# GTP cyclohydrolase 1 (SPAC17A5.13) in Schizosaccharomyces pombe

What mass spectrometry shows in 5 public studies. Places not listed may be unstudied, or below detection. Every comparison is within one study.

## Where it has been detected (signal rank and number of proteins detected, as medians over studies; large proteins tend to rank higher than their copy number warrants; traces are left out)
cultured cells [no. 1200 of 2400 (3 studies, 1000 to 1900)]

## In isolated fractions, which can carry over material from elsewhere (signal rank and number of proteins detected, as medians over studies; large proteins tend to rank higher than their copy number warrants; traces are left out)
cultured cells, culture medium [no. 320 of 2800 (1 study)]

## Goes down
fission yeast p41-nmt1:slp1 cells grown in EMM | thiamine (5 h, slp1 repression) vs 0 h | 1.6x (n=4)
fission yeast p41-nmt1:slp1 cells grown in EMM | thiamine (6 h, slp1 repression) vs 0 h | 1.7x (n=4)
Schizosaccharomyces pombe whole-cell lysates | phosphate-free medium for 8 h vs before starvation | 1.3x
Schizosaccharomyces pombe whole-cell lysates | phosphate-free medium for 12 h vs before starvation | 1.5x
Schizosaccharomyces pombe whole-cell lysates | phosphate-free medium for 24 h vs before starvation | 2.1x